Homo sapiens Ribosome biogenesis protein BOP1 (BOP1) (entries 1 to 280 of 841)

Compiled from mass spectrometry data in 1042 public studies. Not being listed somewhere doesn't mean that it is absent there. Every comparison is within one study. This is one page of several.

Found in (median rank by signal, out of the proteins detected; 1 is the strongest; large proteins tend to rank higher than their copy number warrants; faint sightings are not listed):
- KYSE-270 cells [rank 450 of 8300 (1 study)]
- CHP-212 cells [rank 240 of 1900 (1 study)]
- Flp-In T-REx 293 cells [rank 530 of 8300 (1 study)]
- SU.86.86 cells [rank 520 of 7900 (1 study)]
- 451Lu cells [rank 410 of 4000 (1 study)]
- SK-MEL-28 cells [rank 590 of 7000 (2 studies, 500 to 680)]
- OV231 cells [rank 600 of 7200 (1 study)]
- VL-17A cells [rank 570 of 6100 (1 study)]
- SNU-C5 cells (Homo sapiens with Escherichia coli) [rank 700 of 9100 (1 study)]
- SNU-C5 cells [rank 690 of 8000 (1 study)]
- prostate cancer cells [rank 660 of 7100 (3 studies, 290 to 1100)]
- PSN1 cells [rank 740 of 8900 (1 study)]
- HEK293T cells (Homo sapiens with Human immunodeficiency virus 1) [rank 220 of 800 (1 study)]
- A673 cells [rank 640 of 5900 (2 studies, 600 to 690)]
- A549 cells (Homo sapiens with Human adenovirus C serotype 5) [rank 630 of 5600 (1 study)]
- 1321N1 cells [rank 900 of 11000 (1 study)]
- MEL202 R625G-DEG cells [rank 780 of 7900 (1 study)]
- 1BR3-hTERT cells [rank 760 of 7400 (1 study)]
- MAST109 cells [rank 850 of 8700 (1 study)]
- BLM cells [rank 820 of 7700 (1 study)]
- OMM2.3 cells [rank 550 of 3300 (1 study)]
- SW1463 cells [rank 900 of 8600 (1 study)]
- KCNR cells [rank 930 of 8700 (1 study)]
- RCC4 cells [rank 800 of 6300 (1 study)]
- N/TERT-1 keratinocytes [rank 830 of 6900 (1 study)]
- Mast97 cells [rank 940 of 8700 (1 study)]
- KG-1 cells [rank 790 of 6000 (1 study)]
- imBMEP-A cells [rank 610 of 3500 (1 study)]
- SW1990 cells [rank 870 of 7000 (1 study)]
- SK-N-BE(2) cells (Homo sapiens with Human alphaherpesvirus 3) [rank 780 of 5600 (1 study)]
- epithelial cells [rank 560 of 2900 (1 study)]
- T2 cells [rank 720 of 4700 (1 study)]
- SK-MEL-147 cells [rank 950 of 8000 (1 study)]
- RC-K8 cells [rank 960 of 7800 (1 study)]
- gastric cancer cell lines [rank 950 of 7500 (1 study)]
- osteosarcoma cells [rank 930 of 7100 (1 study)]
- HepAD38 cells [rank 730 of 4400 (1 study)]
- MDA-MB-435 cells [rank 510 of 2000 (1 study)]
- VM-Cub-1 cells [rank 560 of 2400 (1 study)]
- LUHMES cells [rank 780 of 4700 (2 studies, 760 to 810)]
- GSC456 glioblastoma stem cells [rank 950 of 7000 (1 study)]
- TEX cells [rank 960 of 6800 (1 study)]
- HCT116 cells [rank 830 of 5100 (34 studies, middle half 610 to 950)]
- RPMI-8226 cells [rank 830 of 4900 (3 studies, 810 to 1100)]
- MCF7 and T47D cells [rank 1000 of 7400 (1 study)]
- naive pluripotent stem cells [rank 780 of 4300 (1 study)]
- LS180 cells [rank 1200 of 11000 (1 study)]
- EA.hy926 cells [rank 1100 of 7900 (2 studies, 870 to 1300)]
- OCI-AML3 cells [rank 790 of 4300 (3 studies, 720 to 1400)]
- 1411H cells [rank 550 of 2100 (1 study)]
- KBM-7 cells [rank 1100 of 7500 (1 study)]
- 293T cells (Homo sapiens with Severe acute respiratory syndrome coronavirus 2) [rank 1100 of 7600 (1 study)]
- 143B cells [rank 820 of 4500 (1 study)]
- Hs 578T cells [rank 920 of 5600 (2 studies, 870 to 970)]
- giant cell tumor of bone cells [rank 1000 of 7000 (1 study)]
- embryonic stem cells [rank 1000 of 7100 (6 studies, 600 to 2200)]
- QBI-293 cells [rank 1000 of 7000 (1 study)]
- HEK293T cells (Homo sapiens with Human immunodeficiency virus 2) [rank 350 of 810 (1 study)]
- HUVEC-CS cells [rank 960 of 5900 (1 study)]
- MD55A3 cells [rank 1100 of 7700 (1 study)]
- UM-UC-3 cells [rank 800 of 4100 (2 studies, 660 to 950)]
- proximal tubular epithelial cells [rank 1000 of 6400 (1 study)]
- NCI-H1568 cells [rank 1100 of 7200 (1 study)]
- LN-229 cells [rank 680 of 2900 (1 study)]
- tumor pericytes [rank 940 of 5600 (1 study)]
- SK-MEL-239 cells [rank 870 of 4700 (1 study)]
- cultured cancer cells [rank 1200 of 8300 (1 study)]
- OV81.2 cells [rank 1100 of 7200 (1 study)]
- MEG-01 cells [rank 1100 of 7300 (2 studies, 980 to 1200)]
- OCI-Ly1 cells [rank 1100 of 7900 (1 study)]
- Calu-3 cells [rank 1100 of 7400 (2 studies, 940 to 1300)]
- prostate tumor orthograft (Homo sapiens with Mus musculus) [rank 700 of 3000 (1 study)]
- OCI-AML2 cells [rank 940 of 5200 (2 studies, 820 to 1100)]
- HSC-6 cells [rank 740 of 3200 (1 study)]
- PLB-985 cells [rank 1000 of 5900 (1 study)]
- LS1034 cells [rank 1200 of 7900 (1 study)]
- Huh7 cells [rank 1100 of 7200 (11 studies, middle half 860 to 1200)]
- NB1 cells [rank 1200 of 8300 (2 studies, 1100 to 1200)]
- PC-3 and PC-3M cells [rank 670 of 2600 (1 study)]
- OE33 cells [rank 890 of 4600 (2 studies, 540 to 1200)]
- T-REx-293 cells [rank 1100 of 7100 (2 studies)]
- low-grade serous ovarian cancer cells [rank 760 of 3400 (1 study)]
- HAP1 cells [rank 1100 of 7000 (12 studies, middle half 830 to 1400)]
- PEO1 cells [rank 1000 of 6300 (1 study)]
- A549-ACE2 cells (Homo sapiens with Severe acute respiratory syndrome-related coronavirus) [rank 1000 of 5700 (1 study)]
- LP-1 cells [rank 1200 of 8100 (1 study)]
- GP2d cells [rank 1000 of 6200 (1 study)]
- U2OS cells [rank 920 of 4800 (20 studies, middle half 630 to 1200)]
- JeKo-1 cells [rank 990 of 5500 (1 study)]
- pancreatic cancer cells [rank 1100 of 6300 (3 studies, 390 to 1800)]
- hTERT RPE-1 cells [rank 1100 of 7100 (3 studies, 650 to 2600)]
- K029A cells [rank 1100 of 6600 (1 study)]
- BT-549 cells [rank 1000 of 5900 (4 studies, 930 to 1600)]
- acute myeloid leukemia cells [rank 890 of 4300 (1 study)]
- SK-N-BE(2)-C cells [rank 930 of 4700 (1 study)]
- A549 cells (Homo sapiens with Influenza B virus) [rank 990 of 5300 (1 study)]
- urothelial cells (Homo sapiens with BK polyomavirus) [rank 1200 of 7500 (1 study)]
- U1 cells (Homo sapiens with Human immunodeficiency virus 1) [rank 1100 of 6400 (1 study)]
- SIG-M5 cells [rank 1100 of 5800 (1 study)]
- Calu-3 cells (Homo sapiens with Severe acute respiratory syndrome coronavirus 2) [rank 1200 of 7400 (4 studies, 1000 to 1800)]
- C1R cells [rank 660 of 2200 (1 study)]
- MelJuSo cells [rank 990 of 5000 (2 studies, 870 to 1100)]
- RT-112 cells [rank 710 of 2600 (2 studies, 680 to 740)]
- HT-29 cells [rank 1200 of 7100 (6 studies, 410 to 2000)]
- SNU-423 cells [rank 1100 of 6600 (1 study)]
- Huh7 cells (Homo sapiens with MERS coronavirus) [rank 1200 of 6900 (1 study)]
- A431 cells [rank 1300 of 7900 (3 studies, 520 to 1600)]
- HL-60 cells [rank 960 of 4600 (6 studies, 660 to 2300)]
- OCI-AML5 cells [rank 1100 of 5900 (1 study)]
- SD-1 cells [rank 1100 of 5700 (1 study)]
- induced pluripotent stem cells [rank 1200 of 7200 (19 studies, middle half 870 to 1400)]
- SKM-1 cells [rank 1100 of 6000 (1 study)]
- renal proximal tubular epithelial cells (Homo sapiens with BK polyomavirus) [rank 1200 of 7500 (1 study)]
- SCC13 cells [rank 950 of 4400 (1 study)]
- CD8+ CAR-T cells [rank 1200 of 6400 (1 study)]
- urothelial cells [rank 1300 of 7500 (1 study)]
- KG-1a cells [rank 1100 of 6000 (1 study)]
- HMC3 cells [rank 1300 of 8100 (2 studies, 1200 to 1400)]
- cultured breast cell line [rank 1200 of 6900 (1 study)]
- A549-hACE2 cells (Homo sapiens with Severe acute respiratory syndrome coronavirus 2) [rank 1200 of 6700 (1 study)]
- CD4+ T cells [rank 1300 of 7700 (2 studies, 500 to 2100)]
- A2780 cells [rank 1300 of 7300 (3 studies, 1100 to 1700)]
- LM3 cells [rank 1100 of 5300 (1 study)]
- bone marrow mesenchymal stem cells [rank 1200 of 7100 (1 study)]
- Merkel cell carcinoma xenograft tumor (Homo sapiens with Mus musculus) [rank 1500 of 11000 (1 study)]
- Burkitt lymphoma tumor [rank 1000 of 4900 (1 study)]
- NALM-6 cells [rank 1400 of 8100 (1 study)]
- Huh7 cells (Homo sapiens with Severe acute respiratory syndrome coronavirus 2) [rank 1200 of 5900 (2 studies, 1100 to 1200)]
- BT12 cells [rank 730 of 2400 (1 study)]
- RS4;11 cells [rank 1200 of 5800 (1 study)]
- A549-ACE2 cells (Homo sapiens with Severe acute respiratory syndrome coronavirus 2) [rank 1100 of 5700 (3 studies, 1000 to 1400)]
- glioblastoma cells [rank 1100 of 5400 (4 studies, 93 to 2700)]
- A549 cells (Homo sapiens with Influenza A virus) [rank 1300 of 7100 (4 studies, 1100 to 1900)]
- NCI-H23 cells [rank 1100 of 5400 (2 studies, 610 to 1600)]
- U937 cells [rank 1100 of 5400 (6 studies, 940 to 1700)]
- renal proximal tubular epithelial cells [rank 1300 of 7500 (1 study)]
- AML blasts [rank 1200 of 5800 (2 studies, 970 to 1300)]
- A549-hACE2 cells [rank 1300 of 6700 (1 study)]
- cancer cell lines [rank 1300 of 6900 (2 studies, 490 to 2100)]
- OVCAR-3 cells [rank 1400 of 8700 (2 studies, 920 to 1900)]
- H1299 cells [rank 1300 of 7300 (3 studies, 1100 to 4700)]
- HT-1080 cells [rank 1100 of 5000 (5 studies, 800 to 2100)]
- trophectoderm-like cells [rank 1400 of 8600 (1 study)]
- SW480 cells [rank 1300 of 6700 (8 studies, middle half 1200 to 1500)]
- COR-L24 cells [rank 1400 of 8500 (1 study)]
- blastocyst [rank 1200 of 5800 (1 study)]
- ME-1 cells [rank 1200 of 5800 (1 study)]
- HEL92.1.7 cells [rank 1200 of 5800 (1 study)]
- 293T cells [rank 1100 of 5400 (2 studies, 1100 to 1200)]
- lymphoma cell lines [rank 1500 of 9100 (1 study)]
- A549-ACE2 cells [rank 1200 of 5700 (3 studies, 1000 to 1400)]
- SCC-25 cells [rank 890 of 3300 (1 study)]
- RD cells [rank 1400 of 7700 (2 studies, 1300 to 1400)]
- HepG2 cells [rank 1200 of 6000 (20 studies, middle half 970 to 1600)]
- SW620 cells [rank 1300 of 6500 (5 studies, 950 to 1900)]
- Kasumi-1 cells [rank 1100 of 4500 (3 studies, 720 to 2200)]
- Flp-In 293 cells [rank 1400 of 7700 (1 study)]
- pluripotent stem cells [rank 1200 of 5600 (1 study)]
- embryoid bodies [rank 1300 of 7200 (1 study)]
- neuroblastoma cells [rank 980 of 3800 (1 study)]
- HEK293T cells [rank 1200 of 5200 (47 studies, middle half 800 to 1500)]
- Jurkat cells [rank 1300 of 6200 (17 studies, middle half 880 to 1400)]
- MOLM-13 cells [rank 1100 of 4800 (4 studies, 610 to 1500)]
- MCF10A cells [rank 1200 of 5600 (9 studies, middle half 1100 to 1600)]
- bladder cancer cell lines [rank 1100 of 4900 (1 study)]
- SK-BR-3 cells [rank 1200 of 5600 (3 studies, 1000 to 1300)]
- HBEC3-KT cells [rank 1100 of 4600 (1 study)]
- EGI-1 cells [rank 1200 of 5800 (1 study)]
- A549 cells [rank 1300 of 6300 (25 studies, middle half 1000 to 1400)]
- KM12 cells [rank 1200 of 5500 (2 studies, 840 to 1600)]
- HD-MB03 cells [rank 1100 of 4300 (2 studies, 880 to 1300)]
- RKO cells [rank 1200 of 5200 (9 studies, middle half 960 to 1200)]
- SK-N-SH cells [rank 940 of 3300 (1 study)]
- A375 cells [rank 1300 of 5800 (13 studies, middle half 1200 to 1900)]
- MDA-MB-231-LM2 cells [rank 1200 of 5600 (1 study)]
- HEK293 cells [rank 1300 of 6000 (44 studies, middle half 970 to 1600)]
- Panc-1 cells [rank 1300 of 6200 (6 studies, 380 to 1700)]
- MIA PaCa-2 cells [rank 1200 of 5200 (12 studies, middle half 890 to 1300)]
- BJ-5ta cells [rank 1300 of 6400 (1 study)]
- NCI-H292 cells [rank 1300 of 6000 (1 study)]
- hCMEC/D3 cells [rank 1200 of 5500 (2 studies, 1200 to 1300)]
- brain endothelial cells [rank 1600 of 8500 (1 study)]
- SW480 and SW620 cells [rank 1000 of 3700 (1 study)]
- HaCaT cells (Homo sapiens with Human alphaherpesvirus 1) [rank 1300 of 5800 (1 study)]
- Hep3B2.1-7 cells [rank 1400 of 6600 (1 study)]
- WPMY-1 cells [rank 940 of 3100 (1 study)]
- GAMG cells [rank 1400 of 7000 (2 studies, 1200 to 1700)]
- JJN-3 cells [rank 1600 of 8400 (1 study)]
- ovarian clear cell carcinoma cells [rank 1300 of 6100 (1 study)]
- diffuse intrinsic pontine glioma cells [rank 870 of 2600 (1 study)]
- A431/CCKBR cells [rank 1000 of 3500 (1 study)]
- NCI-H2030 cells [rank 1300 of 5600 (2 studies, 1200 to 1300)]
- SaOS-2 cells [rank 1300 of 5400 (2 studies, 470 to 2100)]
- UT-7 cells [rank 1300 of 5900 (1 study)]
- SCaBER cells [rank 1300 of 5400 (1 study)]
- AC16 cells (Homo sapiens with Severe acute respiratory syndrome coronavirus 2) [rank 1100 of 4400 (1 study)]
- JHOC-5 cells [rank 1400 of 6900 (2 studies, 1300 to 1500)]
- HMy2.C1R cells [rank 1500 of 7700 (1 study)]
- ES-2 cells [rank 1200 of 4800 (1 study)]
- K562 cells [rank 1300 of 5900 (23 studies, middle half 960 to 2000)]
- RD cells (Homo sapiens with Enterovirus A71) [rank 890 of 2600 (1 study)]
- TIG-3 cells [rank 1400 of 6700 (1 study)]
- AGS cells [rank 1300 of 5300 (3 studies, 1000 to 1400)]
- MO3.13 cells [rank 720 of 1700 (2 studies, 480 to 960)]
- ERα-CALUX cells [rank 1200 of 4700 (1 study)]
- iPSC-derived endothelial cells [rank 1400 of 6700 (1 study)]
- CHLA-266 cells [rank 920 of 2700 (1 study)]
- Patu-T cells [rank 920 of 2800 (1 study)]
- A-498 cells [rank 1300 of 5300 (2 studies, 1200 to 1300)]
- tumor [rank 1400 of 6200 (1 study)]
- MOLT-4 cells [rank 1300 of 5600 (2 studies)]
- WM239A cells [rank 1500 of 7200 (1 study)]
- H441 cells [rank 1500 of 7600 (3 studies, 1100 to 1700)]
- SUM159PT cells [rank 1300 of 5600 (5 studies, 670 to 1600)]
- SK-N-SH cells (Homo sapiens with Severe acute respiratory syndrome coronavirus 2) [rank 1200 of 4600 (1 study)]
- MDA-MB-231 cells [rank 1200 of 4700 (33 studies, middle half 970 to 1600)]
- EOL-1 cells [rank 1400 of 5900 (1 study)]
- WM-266-4 cells [rank 890 of 2500 (1 study)]
- T24 cells [rank 1200 of 4400 (4 studies, 370 to 1600)]
- THP-1 cells [rank 1200 of 4400 (19 studies, middle half 1000 to 1500)]
- SW1710 cells [rank 910 of 2500 (1 study)]
- hESC-derived organoids [rank 1500 of 7200 (1 study)]
- cervical squamous cell carcinoma cells [rank 1500 of 6300 (1 study)]
- SEM cells [rank 1700 of 8100 (1 study)]
- HBLAK cells [rank 900 of 2400 (1 study)]
- PL-21 cells [rank 1400 of 5700 (1 study)]
- SET-2 cells [rank 1400 of 5900 (1 study)]
- HEK293 Flp-In cells [rank 1700 of 8400 (1 study)]
- BT-20 cells [rank 1700 of 8100 (1 study)]
- SiHa cells (Homo sapiens with Human papillomavirus type 16) [rank 1200 of 3900 (1 study)]
- peripheral blood leukemia cells [rank 1400 of 5600 (3 studies, 1400 to 1500)]
- NCI-H1975 cells [rank 1400 of 5500 (2 studies, 1300 to 1500)]
- Caco-2 cells (Homo sapiens with Severe acute respiratory syndrome coronavirus 2) [rank 1300 of 5100 (4 studies, 730 to 1700)]
- ChiPS4 cells [rank 1200 of 3900 (1 study)]
- peripheral blood AML blasts [rank 1400 of 5500 (1 study)]
- MV4-11 cells [rank 1500 of 6300 (6 studies, 1200 to 3500)]
- AML cells [rank 1400 of 5800 (4 studies, 1200 to 1700)]
- OPM-2 cells [rank 1700 of 8100 (1 study)]
- MCF7-TR cells [rank 1000 of 3100 (1 study)]
- lung endothelial cells [rank 1700 of 8500 (1 study)]
- iPSC-derived neuronal cells [rank 1600 of 7600 (1 study)]
- ML-2 cells [rank 1400 of 5800 (1 study)]
- SeAx cells [rank 1100 of 3500 (1 study)]
- kidney endothelial cells [rank 1700 of 8500 (1 study)]
- aortic endothelial cells [rank 1800 of 8600 (1 study)]
- HaCaT cells [rank 1300 of 4900 (6 studies, 1000 to 1900)]
- JSQ-3 cells [rank 1100 of 3300 (1 study)]
- Huh7 cells (Homo sapiens with SARS coronavirus) [rank 1500 of 6500 (1 study)]
- SK-N-SH cells (Homo sapiens with Japanese encephalitis virus) [rank 1100 of 3200 (1 study)]
- SNU-387 cells [rank 1500 of 6300 (2 studies, 1100 to 2000)]
- C-28/I2 cells [rank 1200 of 3800 (1 study)]
- SH-SY5Y cells [rank 1700 of 7500 (12 studies, middle half 1300 to 1900)]
- OVCAR-8 cells [rank 1500 of 6000 (3 studies, 1500 to 3100)]
- SK-N-SH cells (Homo sapiens with West Nile virus) [rank 1100 of 3200 (1 study)]
- colorectal cancer organoids [rank 1500 of 6300 (2 studies, 870 to 2200)]
- stem cell-derived cerebral organoids [rank 1400 of 5600 (1 study)]
- Huh1 cells [rank 1500 of 5900 (2 studies, 840 to 2100)]
- D283 Med cells [rank 1900 of 9600 (1 study)]
- 22Rv1 cells [rank 1400 of 5200 (7 studies, 940 to 3800)]
- Huh7 xenograft tumor (Homo sapiens with Mus musculus) [rank 1300 of 4400 (1 study)]
- BT-474 cells [rank 1500 of 5800 (4 studies, 1100 to 3800)]
- iPS cells [rank 1200 of 3800 (4 studies, 860 to 1700)]
- DLD-1 cells [rank 1200 of 3800 (9 studies, middle half 1100 to 1200)]
- LNCaP cells [rank 1400 of 5000 (8 studies, middle half 1200 to 1500)]
- Panc 10.05 cells [rank 1500 of 5500 (1 study)]
- A375R cells [rank 1500 of 5600 (1 study)]
- CD4+ CAR-T cells [rank 1400 of 5100 (1 study)]
- HUVEC [rank 1600 of 6500 (5 studies, 1500 to 2500)]
- IGROV1 cells [rank 1400 of 5200 (1 study)]
- A549 cells (Homo sapiens with Severe acute respiratory syndrome coronavirus 2) [rank 1300 of 4100 (4 studies, 1100 to 2100)]
- valve interstitial cells [rank 1700 of 7600 (1 study)]
- NCI-H929 cells [rank 1800 of 8500 (1 study)]
- brain microvascular endothelial cells [rank 1400 of 4900 (5 studies, 1300 to 1500)]
- LNCaP AI cells [rank 1600 of 6700 (1 study)]
- colon cancer cells [rank 1600 of 6100 (1 study)]
- fibroblasts (Homo sapiens with Human betaherpesvirus 5) [rank 1700 of 6900 (1 study)]
- A1847 cells [rank 1300 of 4400 (1 study)]
- H460 cells [rank 1400 of 4800 (2 studies, 1300 to 1400)]
- urothelial tumoroids [rank 1300 of 3800 (1 study)]
- iPSC-derived cardiac cells [rank 1700 of 6800 (1 study)]